**Lesional psoriatic versus healthy human skin proteome [1-110 of 220]**

Punch biopsies from psoriatic plaques were compared with skin biopsies from healthy volunteers. In psoriasis, immune signalling drives keratinocytes to proliferate fast and to switch to a stress and wound-healing program, thickening the epidermis. Patients and volunteers are different people, and the volunteers were on average older.

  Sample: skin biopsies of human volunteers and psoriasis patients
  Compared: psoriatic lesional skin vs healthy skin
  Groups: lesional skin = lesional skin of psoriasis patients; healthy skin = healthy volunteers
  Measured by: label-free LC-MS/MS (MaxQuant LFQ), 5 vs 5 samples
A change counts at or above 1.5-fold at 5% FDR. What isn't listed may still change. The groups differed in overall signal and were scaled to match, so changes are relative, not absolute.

Of 837 proteins compared, 93 were higher and 127 lower in “lesional skin” than in “healthy skin”.

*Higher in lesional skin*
  S100A7 – Protein S100-A7	78-fold, 5/5 agree
  SERPINB3 – Serpin B3	45-fold, 5/5 agree
  NAMPT – Nicotinamide phosphoribosyltransferase	33-fold, 5/5 agree
  S100A8 – Protein S100-A8	27-fold, 5/5 agree
  KRT16 – Keratin, type I cytoskeletal 16	25-fold, 5/5 agree
  S100A9 – Protein S100-A9	22-fold, 5/5 agree
  FABP5 – Fatty acid-binding protein 5	17-fold, 5/5 agree
  TGM3 – Protein-glutamine gamma-glutamyltransferase E	13-fold, 5/5 agree
  IVL – Involucrin	8.3-fold, 5/5 agree
  KRT6A – Keratin, type II cytoskeletal 6A	6.3-fold, 5/5 agree
  EIF3C/EIF3CL – Eukaryotic translation initiation factor 3 subunit C	4.6-fold, 5/5 agree
  CRABP2 – Cellular retinoic acid-binding protein 2	4.4-fold, 5/5 agree
  EIF3A – Eukaryotic translation initiation factor 3 subunit A	4.3-fold, 5/5 agree
  EIF4A1 – Eukaryotic initiation factor 4A-I	3.7-fold, 5/5 agree
  NAPA – Alpha-soluble NSF attachment protein	3.6-fold, 5/5 agree
  PABPC1 – Polyadenylate-binding protein 1	3.6-fold, 5/5 agree
  GSTO1 – Glutathione S-transferase omega-1	3.3-fold, 5/5 agree
  CKMT1A – Creatine kinase U-type, mitochondrial	3.2-fold, 5/5 agree
  HNRNPL – Heterogeneous nuclear ribonucleoprotein L	2.8-fold, 5/5 agree
  LY6D – Lymphocyte antigen 6D	2.8-fold, 5/5 agree
  TPT1 – Translationally-controlled tumor protein	2.7-fold, 5/5 agree
  RPS17 – Small ribosomal subunit protein eS17	2.6-fold, 5/5 agree
  G3BP1 – Ras GTPase-activating protein-binding protein 1	2.6-fold, 5/5 agree
  NCCRP1 – F-box only protein 50	2.4-fold, 5/5 agree
  AHCY – Adenosylhomocysteinase	2.4-fold, 5/5 agree
  YBX1 – Y-box-binding protein 1	2.4-fold, 5/5 agree
  DDOST – Dolichyl-diphosphooligosaccharide--protein glycosyltransferase 48 kDa subunit	2.4-fold, 4/4 agree
  NACA – Nascent polypeptide-associated complex subunit alpha	2.4-fold, 5/5 agree
  SYNCRIP – Heterogeneous nuclear ribonucleoprotein Q	2.4-fold, 5/5 agree
  CCT8 – T-complex protein 1 subunit theta	2.3-fold, 5/5 agree
  SLC25A5 – ADP/ATP translocase 2	2.3-fold, 5/5 agree
  PNP – Purine nucleoside phosphorylase	2.2-fold, 5/5 agree
  ACTR3 – Actin-related protein 3	2.2-fold, 5/5 agree
  SERBP1 – SERPINE1 mRNA-binding protein 1	2.2-fold, 5/5 agree
  C1QBP – Complement component 1 Q subcomponent-binding protein, mitochondrial	2.2-fold, 5/5 agree
  CCT2 – T-complex protein 1 subunit beta	2.2-fold, 5/5 agree
  ARPC2 – Actin-related protein 2/3 complex subunit 2	2.2-fold, 5/5 agree
  KIF5B – Kinesin-1 heavy chain	2.2-fold, 5/5 agree
  RAB11B/RAB11A – Ras-related protein Rab-11B	2.1-fold, 5/5 agree
  STIP1 – Stress-induced-phosphoprotein 1	2.1-fold, 5/5 agree
  RPLP2 – Large ribosomal subunit protein P2	2.1-fold, 5/5 agree
  CALML5 – Calmodulin-like protein 5	2.1-fold, 5/5 agree
  PSMD11 – 26S proteasome non-ATPase regulatory subunit 11	2.1-fold, 5/5 agree
  CCT5 – T-complex protein 1 subunit epsilon	2-fold, 5/5 agree
  ARG1 – Arginase-1	2-fold, 5/5 agree
  RPL27 – Large ribosomal subunit protein eL27	2-fold, 5/5 agree
  RPLP0 – Large ribosomal subunit protein uL10	2-fold, 5/5 agree
  SOD2 – Superoxide dismutase [Mn], mitochondrial	2-fold, 5/5 agree
  EEF1D – Elongation factor 1-delta	1.9-fold, 5/5 agree
  PSME1 – Proteasome activator complex subunit 1	1.9-fold, 5/5 agree
  EEF2 – Elongation factor 2	1.9-fold, 5/5 agree
  NARS1 – Asparagine--tRNA ligase, cytoplasmic	1.9-fold, 5/5 agree
  HSD17B4 – Peroxisomal multifunctional enzyme type 2	1.9-fold, 4/4 agree
  RPL26 – Large ribosomal subunit protein uL24	1.9-fold, 5/5 agree
  RAB7A – Ras-related protein Rab-7a	1.9-fold, 5/5 agree

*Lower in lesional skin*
  KRT77 – Keratin, type II cytoskeletal 1b	15-fold, 2/2 agree
  POSTN – Periostin	13-fold, 5/5 agree
  MFAP4 – Microfibril-associated glycoprotein 4	10-fold, 5/5 agree
  KRT79 – Keratin, type II cytoskeletal 79	9.6-fold, 2/2 agree
  H2AC11/H2AC12/H2AC18/… – Histone H2A type 1	7.2-fold, 5/5 agree
  COL14A1 – Collagen alpha-1(XIV) chain	6.1-fold, 4/5 agree
  FLG2 – Filaggrin-2	6.1-fold, 5/5 agree
  COL3A1 – Collagen alpha-1(III) chain	5.5-fold, 3/3 agree
  BGN – Biglycan	5.1-fold, 5/5 agree
  KRT15 – Keratin, type I cytoskeletal 15	4.9-fold, 5/5 agree
  COL1A2 – Collagen alpha-2(I) chain	4.4-fold, 5/5 agree
  H2BC4 – Histone H2B type 1-C/E/F/G/I	4.2-fold, 5/5 agree
  Q9UL85 – Myosin-reactive immunoglobulin kappa chain variable region	4-fold, 4/4 agree
  ORM1 – Alpha-1-acid glycoprotein 1	4-fold, 5/5 agree
  ASPN – Asporin	3.9-fold, 5/5 agree
  OGN – Mimecan	3.9-fold, 5/5 agree
  CLEC3B – Tetranectin	3.7-fold, 3/3 agree
  COL1A1 – Collagen alpha-1(I) chain	3.6-fold, 5/5 agree
  VCAN – Versican core protein	3.5-fold, 4/4 agree
  KRT19 – Keratin, type I cytoskeletal 19	3.5-fold, 4/4 agree
  SERPINF1 – Pigment epithelium-derived factor	3.5-fold, 4/4 agree
  HSPB6 – Heat shock protein beta-6	3.4-fold, 2/2 agree
  A1BG – Alpha-1B-glycoprotein	3.3-fold, 5/5 agree
  DDAH2 – Putative hydrolase DDAH2	3.2-fold, 3/3 agree
  ABI3BP – Target of Nesh-SH3	3.1-fold, 4/4 agree
  ITIH4 – Inter-alpha-trypsin inhibitor heavy chain H4	3.1-fold, 5/5 agree
  GC – Vitamin D-binding protein	3.1-fold, 5/5 agree
  FLG – Filaggrin	3.1-fold, 5/5 agree
  APOA1 – Apolipoprotein A-I	3.1-fold, 5/5 agree
  A2KBC6 – Anti-FactorVIII scFv	3.1-fold, 4/4 agree
  OLFML3 – Olfactomedin-like protein 3	3-fold, 4/4 agree
  TPPP3 – Tubulin polymerization-promoting protein family member 3	3-fold, 4/4 agree
  FN1 – Fibronectin	3-fold, 5/5 agree
  APOE – Apolipoprotein E	2.9-fold, 5/5 agree
  PRKCSH – Glucosidase 2 subunit beta	2.9-fold, 4/4 agree
  SERPIND1 – Heparin cofactor 2	2.9-fold, 5/5 agree
  DPYSL3 – Dihydropyrimidinase-related protein 3	2.8-fold, 4/4 agree
  S6B291 – IgG H chain	2.8-fold, 4/4 agree
  APOA2 – Apolipoprotein A-II	2.8-fold, 5/5 agree
  HP – Haptoglobin	2.7-fold, 5/5 agree
  AMBP – Protein AMBP	2.7-fold, 5/5 agree
  CMA1 – Chymase	2.7-fold, 5/5 agree
  C9 – Complement component C9	2.7-fold, 3/3 agree
  ITGB4 – Integrin beta-4	2.7-fold, 3/3 agree
  TGFBI – Transforming growth factor-beta-induced protein ig-h3	2.7-fold, 5/5 agree
  CFD – Complement factor D	2.6-fold, 5/5 agree
  CKB – Creatine kinase B-type	2.5-fold, 5/5 agree
  CP – Ceruloplasmin	2.5-fold, 5/5 agree
  APOA4 – Apolipoprotein A-IV	2.5-fold, 5/5 agree
  TPSB2/TPSAB1 – Tryptase beta-2	2.5-fold, 5/5 agree
  HEL-214 – Epididymis luminal protein 214	2.5-fold, 5/5 agree
  ALB – Albumin	2.5-fold, 5/5 agree
  SERPINC1 – Antithrombin-III	2.4-fold, 5/5 agree
  C1S – Complement C1s subcomponent	2.4-fold, 2/2 agree
  KNG1 – Kininogen-1	2.4-fold, 5/5 agree

S100A7 (psoriasin), S100A8/A9, SERPINB3, keratins KRT16 and KRT6A and involucrin rise strongly, matching the hyperproliferative, inflamed epidermis of plaques; many translation factors and ribosomal proteins also rise. Dermal matrix proteins (collagens I, III and XIV, periostin, biglycan, mimecan) and plasma proteins fall, largely because the expanded epidermis makes up more of each biopsy. Normal-looking skin of patients shows part of this same shift.